LOC100778595 (RRM domain-containing protein), Glycine max [I1JAG0]

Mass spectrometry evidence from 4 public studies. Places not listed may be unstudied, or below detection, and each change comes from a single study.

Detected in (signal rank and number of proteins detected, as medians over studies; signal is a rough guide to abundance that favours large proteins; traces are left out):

- radicle	rank 1400 of 3100 (1 study)
- alternative protein food	rank 2600 of 4300 (1 study)
- root	rank 3300 of 5500 (1 study)
- leaf	rank 4700 of 7200 (1 study)